## Neurospora crassa NCU07112 (Uncharacterized protein)

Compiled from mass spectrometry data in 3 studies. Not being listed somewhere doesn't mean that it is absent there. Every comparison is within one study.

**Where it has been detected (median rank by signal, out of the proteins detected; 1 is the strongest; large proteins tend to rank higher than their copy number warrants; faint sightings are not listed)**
  cultured cells — no. 300 of 3200 (2 studies)
  mycelium — no. 440 of 3600 (1 study)
  conidia — no. 670 of 3600 (1 study)